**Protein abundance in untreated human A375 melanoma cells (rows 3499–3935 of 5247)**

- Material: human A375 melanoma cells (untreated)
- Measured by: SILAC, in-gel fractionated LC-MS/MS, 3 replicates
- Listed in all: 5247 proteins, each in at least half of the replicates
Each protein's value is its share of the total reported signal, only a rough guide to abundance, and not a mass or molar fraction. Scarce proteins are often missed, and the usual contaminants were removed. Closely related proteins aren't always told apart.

SAP30BP: 8.1 ppm; DCTN6: 8.1 ppm; NACC1: 8.1 ppm; DNAH5: 8.1 ppm; DNAAF10: 8.1 ppm; C11orf54: 8.1 ppm; CST3: 8.1 ppm; KDM5A: 8.1 ppm; HMGN2/HMGN3: 8 ppm; SNRNP27: 8 ppm; TBC1D24: 8 ppm; GPN1: 8 ppm; PPOX: 8 ppm; DNAJA4: 8 ppm; AMACR: 8 ppm.
MAP2K4: 8 ppm; PRUNE1: 8 ppm; NDUFB7: 8 ppm; EEFSEC: 8 ppm; PHLDA1: 8 ppm; TLN2: 8 ppm; BCL10: 8 ppm; ARHGAP12: 8 ppm; TRIR: 8 ppm; GTF2A1: 8 ppm; KIF3B: 7.9 ppm; SAMD1: 7.9 ppm; CALB2: 7.9 ppm; ACOT1/ACOT2: 7.9 ppm; CCDC86: 7.9 ppm.
WDR3: 7.9 ppm; STAT6: 7.9 ppm; BIRC3/BIRC2: 7.9 ppm; DNAJC17: 7.9 ppm; GABARAP/GABARAPL1: 7.9 ppm; ANK3: 7.9 ppm; SEC62: 7.9 ppm; KIAA2013: 7.9 ppm; EXOC3: 7.9 ppm; CPS1: 7.8 ppm; METTL3: 7.8 ppm; RPL7L1: 7.8 ppm; RTF2: 7.8 ppm; TRABD: 7.8 ppm; POGZ: 7.8 ppm.
POLR2G: 7.8 ppm; BLOC1S1: 7.8 ppm; TRAPPC11: 7.8 ppm; GOSR1: 7.8 ppm; MCUR1: 7.8 ppm; GSK3A: 7.8 ppm; LTV1: 7.8 ppm; SLC39A10: 7.8 ppm; BMS1: 7.7 ppm; NME7: 7.7 ppm; RBPJ: 7.7 ppm; SYVN1: 7.7 ppm; ECM1: 7.7 ppm; COG3: 7.7 ppm; CNPY4: 7.7 ppm.
PDP1: 7.7 ppm; CNOT10: 7.7 ppm; IBA57: 7.7 ppm; RICTOR: 7.7 ppm; COX15: 7.7 ppm; RSL24D1: 7.7 ppm; AIDA: 7.7 ppm; NDUFB1: 7.7 ppm; RIN1: 7.7 ppm; LAMTOR2: 7.7 ppm; ULK3: 7.7 ppm; VPS16: 7.6 ppm; IRF2BP1: 7.6 ppm; UBE2G1: 7.6 ppm; MRPS21: 7.6 ppm.
NMRAL1: 7.6 ppm; ATP11A: 7.6 ppm; UBE2A: 7.6 ppm; ABHD6: 7.6 ppm; ATG9A: 7.6 ppm; WARS2: 7.6 ppm; CCDC88A: 7.6 ppm; FCRLA: 7.6 ppm; GTF2E1: 7.6 ppm; STX5: 7.6 ppm; FGD4: 7.6 ppm; TTC38: 7.6 ppm; FLAD1: 7.6 ppm; MYL6B: 7.5 ppm; MSH3: 7.5 ppm.
PPP2R1B: 7.5 ppm; CHD9: 7.5 ppm; NAGLU: 7.5 ppm; YES1/FYN: 7.5 ppm; FKBP14: 7.5 ppm; IGF1R: 7.5 ppm; KAT7: 7.5 ppm; NDUFA3: 7.5 ppm; GNAO1: 7.5 ppm; RNF123: 7.5 ppm; ZNHIT2: 7.5 ppm; RIDA: 7.5 ppm; PARVB: 7.5 ppm; UBE2R2: 7.5 ppm; KRAS: 7.4 ppm.
STX6: 7.4 ppm; GINS1: 7.4 ppm; BAIAP2: 7.4 ppm; ORMDL3: 7.4 ppm; MALT1: 7.4 ppm; USE1: 7.4 ppm; INTS5: 7.4 ppm; NT5C3B: 7.4 ppm; FSD1: 7.4 ppm; MTMR6: 7.4 ppm; ASAP1: 7.4 ppm; SP100: 7.4 ppm; RBMS1/RBMS3: 7.4 ppm; ISY1: 7.4 ppm; TSSC4: 7.3 ppm.
ARAP1: 7.3 ppm; TAX1BP3: 7.3 ppm; RNF114: 7.3 ppm; SBNO1: 7.3 ppm; TMEM165: 7.3 ppm; METTL5: 7.3 ppm; NT5E: 7.3 ppm; MECR: 7.3 ppm; TRIM47: 7.3 ppm; C2orf76: 7.3 ppm; GATB: 7.2 ppm; PALLD: 7.2 ppm; TTC4: 7.2 ppm; SEPTIN6: 7.2 ppm; TBPL1: 7.2 ppm.
AKT2: 7.2 ppm; ANAPC7: 7.2 ppm; POLB: 7.2 ppm; ABCC5: 7.2 ppm; COG8: 7.2 ppm; CTSL: 7.2 ppm; STX16: 7.2 ppm; NDC1: 7.2 ppm; SMG8: 7.2 ppm; DAG1: 7.2 ppm; RIOX1: 7.2 ppm; GOLPH3: 7.1 ppm; LAMTOR4: 7.1 ppm; PRIM1: 7.1 ppm; SH3PXD2A: 7.1 ppm.
STK38: 7.1 ppm; GOSR2: 7.1 ppm; COMMD8: 7.1 ppm; NDUFB8: 7.1 ppm; PRKAB2: 7 ppm; NDE1: 7 ppm; INTS10: 7 ppm; PTPRJ: 7 ppm; NDUFB6: 7 ppm; RIOK2: 7 ppm; TP53BP2: 7 ppm; H2AZ2/H2AZ1: 7 ppm; LGALSL: 7 ppm; SHTN1: 7 ppm; ATR: 7 ppm.
ODR4: 7 ppm; DEGS1: 7 ppm; STK4/STK3: 7 ppm; CYP27A1: 7 ppm; TRPM4: 6.9 ppm; SHPK: 6.9 ppm; CEP41: 6.9 ppm; GINS2: 6.9 ppm; WDR81: 6.9 ppm; PPM1A: 6.9 ppm; SMPD4: 6.9 ppm; SSU72: 6.9 ppm; TUT7: 6.9 ppm; COQ3: 6.9 ppm; AIFM2: 6.9 ppm.
TRAPPC8: 6.9 ppm; MAP4K5: 6.8 ppm; SQOR: 6.8 ppm; TMUB1: 6.8 ppm; RAB29: 6.8 ppm; MTR: 6.8 ppm; TBC1D17: 6.8 ppm; MZT2B/MZT2A: 6.8 ppm; STAT5A/STAT5B: 6.8 ppm; IFITM1/IFITM2/IFITM3: 6.8 ppm; VPS39: 6.8 ppm; NOM1: 6.8 ppm; PRPF38A: 6.8 ppm; CIP2A: 6.7 ppm; EXOC8: 6.7 ppm.
DYNC2H1: 6.7 ppm; CCND1: 6.7 ppm; DHX8: 6.7 ppm; OTUD7B: 6.7 ppm; PPIG: 6.7 ppm; RGS10: 6.7 ppm; ANKZF1: 6.7 ppm; MNAT1: 6.7 ppm; SMARCAD1: 6.7 ppm; UBAP2: 6.7 ppm; CYSTM1: 6.7 ppm; MLLT1: 6.7 ppm; ACYP1: 6.6 ppm; POLR2J/POLR2J3/POLR2J2: 6.6 ppm; NSUN4: 6.6 ppm.
YY1/ZFP42: 6.6 ppm; RPP40: 6.6 ppm; FTO: 6.6 ppm; EARS2: 6.6 ppm; DHFR: 6.6 ppm; DNMBP: 6.6 ppm; TMTC3: 6.6 ppm; PTGR2: 6.6 ppm; EGLN1: 6.6 ppm; RAB3A: 6.6 ppm; MYD88: 6.5 ppm; ENOPH1: 6.5 ppm; GAGE13/GAGE2D/GAGE2A/…: 6.5 ppm; DNM1: 6.5 ppm; PPP4R2: 6.5 ppm.
LPCAT3: 6.5 ppm; PCCB: 6.5 ppm; HIP1R: 6.5 ppm; MIOS: 6.5 ppm; NAA35: 6.5 ppm; PDPK1/PDPK2P: 6.5 ppm; KANK1: 6.5 ppm; CCDC25: 6.5 ppm; PHAX: 6.4 ppm; MPZL1: 6.4 ppm; PRCC: 6.4 ppm; ARHGEF10: 6.4 ppm; BECN1: 6.4 ppm; GNL3L: 6.4 ppm; MICAL1: 6.4 ppm.
ECSIT: 6.4 ppm; UBR7: 6.4 ppm; POLR2I: 6.4 ppm; AGMO: 6.4 ppm; PRKAR2B: 6.4 ppm; HSP90AB4P: 6.4 ppm; COX14: 6.4 ppm; NUB1: 6.4 ppm; RNF14: 6.3 ppm; PTPN14: 6.3 ppm; INTS6: 6.3 ppm; VMP1: 6.3 ppm; SLC4A2: 6.3 ppm; RAB22A: 6.3 ppm; HELZ: 6.3 ppm.
PIK3R1: 6.3 ppm; GOLPH3L: 6.3 ppm; TCAF1: 6.3 ppm; AFG2B: 6.3 ppm; CKMT1A: 6.3 ppm; TBL3: 6.3 ppm; RCCD1: 6.3 ppm; SRSF4: 6.3 ppm; SDE2: 6.3 ppm; HMMR: 6.3 ppm; MYCBP2: 6.3 ppm; HSPA13: 6.3 ppm; PAAF1: 6.3 ppm; SRCAP: 6.2 ppm; GSTZ1: 6.2 ppm.
PRKCI: 6.2 ppm; ALCAM: 6.2 ppm; PLOD2: 6.2 ppm; RAB43: 6.2 ppm; SLTM: 6.2 ppm; CEP43: 6.2 ppm; WDR35: 6.2 ppm; LAMTOR5: 6.2 ppm; FARS2: 6.2 ppm; CLEC3B: 6.2 ppm; SLC35E1: 6.2 ppm; SLC7A11: 6.2 ppm; PCCA: 6.1 ppm; CHAC2: 6.1 ppm; ATG101: 6.1 ppm.
ATP6V0A2: 6.1 ppm; FN3KRP: 6.1 ppm; XRCC4: 6.1 ppm; ARMC8: 6.1 ppm; NCOR2: 6.1 ppm; CCN1: 6.1 ppm; ERCC3: 6.1 ppm; PARP12: 6.1 ppm; MTRR: 6.1 ppm; TTI2: 6.1 ppm; POP7: 6.1 ppm; SMYD3: 6.1 ppm; GDPD1: 6.1 ppm; TMED3: 6.1 ppm; RABL3: 6.1 ppm.
KTI12: 6 ppm; MTRES1: 6 ppm; RRAGA/RRAGB: 6 ppm; RAD21: 6 ppm; CHAMP1: 6 ppm; GTF2H2C/GTF2H2: 6 ppm; GPATCH11: 6 ppm; GATC: 6 ppm; TRMT5: 6 ppm; ADAM10: 6 ppm; GRPEL2: 6 ppm; MGP: 6 ppm; DAB2: 6 ppm; SPTLC1: 6 ppm; KIF1B: 6 ppm.
PTPN2: 6 ppm; PI4KA: 6 ppm; ULK1: 6 ppm; RPRD1A: 5.9 ppm; SLMAP: 5.9 ppm; RBM7: 5.9 ppm; EMC8: 5.9 ppm; ERG28: 5.9 ppm; PHKB: 5.9 ppm; POGLUT3: 5.9 ppm; PPP1R9B: 5.9 ppm; RRAS2: 5.9 ppm; FAM210B: 5.9 ppm; LRRC8A: 5.9 ppm; KYAT3: 5.9 ppm.
FHIP2A: 5.9 ppm; ALAD: 5.9 ppm; SZRD1: 5.9 ppm; PRKCA: 5.9 ppm; LMCD1: 5.9 ppm; ZNG1B: 5.9 ppm; NNMT: 5.8 ppm; CAMK4: 5.8 ppm; CCDC59: 5.8 ppm; ALKBH8: 5.8 ppm; CDC40: 5.8 ppm; ANKRD28: 5.8 ppm; QRSL1: 5.8 ppm; TOX4: 5.8 ppm; L2HGDH: 5.8 ppm.
SAP18: 5.8 ppm; RIOK3: 5.8 ppm; HACL1: 5.8 ppm; ZMYND8: 5.8 ppm; AMDHD2: 5.8 ppm; TRIM65: 5.8 ppm; RNF181: 5.8 ppm; CNOT2: 5.8 ppm; HRAS: 5.8 ppm; RBBP5: 5.7 ppm; RAD18: 5.7 ppm; WDR6: 5.7 ppm; ARHGAP18: 5.7 ppm; INTS11: 5.7 ppm; SLC27A1: 5.7 ppm.
NECAP2: 5.7 ppm; ZCCHC17: 5.7 ppm; LENG8: 5.7 ppm; POU2F1: 5.7 ppm; OPA3: 5.7 ppm; AGA: 5.7 ppm; DPH6: 5.7 ppm; MAPK8/MAPK10: 5.7 ppm; OXNAD1: 5.7 ppm; USP48: 5.7 ppm; SLC39A6: 5.6 ppm; ALKBH5: 5.6 ppm; NUF2: 5.6 ppm; LRBA: 5.6 ppm; CLCC1: 5.6 ppm.
AADAT: 5.6 ppm; TAF10: 5.6 ppm; ATG5: 5.6 ppm; SPRYD7: 5.6 ppm; RBPMS: 5.6 ppm; MRM1: 5.6 ppm; RTN4IP1: 5.6 ppm; SLC5A6: 5.6 ppm; PAK1IP1: 5.6 ppm; SELENOT: 5.6 ppm; VSNL1: 5.6 ppm; ABHD16A: 5.6 ppm; GHDC: 5.5 ppm; UBE2D1/UBE2D4: 5.5 ppm; PGPEP1: 5.5 ppm.
PDLIM2: 5.5 ppm; POLR3D: 5.5 ppm; MSRA: 5.5 ppm; HECTD4: 5.5 ppm; SMAP1: 5.5 ppm; RXRB: 5.5 ppm; MRPL51: 5.5 ppm; ACOT8: 5.5 ppm; WFS1: 5.5 ppm; MAX: 5.5 ppm; ARID4B: 5.5 ppm; LIG1: 5.5 ppm; DCTN5: 5.5 ppm; GPATCH8: 5.5 ppm; SLIT1: 5.4 ppm.
GPX7: 5.4 ppm; BACC1: 5.4 ppm; NCBP3: 5.4 ppm; LCP1: 5.4 ppm; SRPX: 5.4 ppm; RNF214: 5.4 ppm; USP3: 5.4 ppm; HACD2: 5.4 ppm; NMI: 5.4 ppm; DDB2: 5.4 ppm; NT5DC1: 5.4 ppm; MED12: 5.4 ppm; HMOX1: 5.4 ppm; UBE2C: 5.4 ppm; MED6: 5.4 ppm.
ASDURF: 5.3 ppm; LCMT2: 5.3 ppm; IGFBP2: 5.3 ppm; TMEM147: 5.3 ppm; RNF113A: 5.3 ppm; LLPH: 5.3 ppm; GGT7: 5.3 ppm; EPHX2: 5.3 ppm; FANCD2: 5.3 ppm; POLR3B: 5.3 ppm; TRIO: 5.3 ppm; NDRG2: 5.3 ppm; MRPL32: 5.3 ppm; APOBEC3C: 5.3 ppm; SBF1: 5.3 ppm.
HMGCL: 5.3 ppm; PTCD2: 5.3 ppm.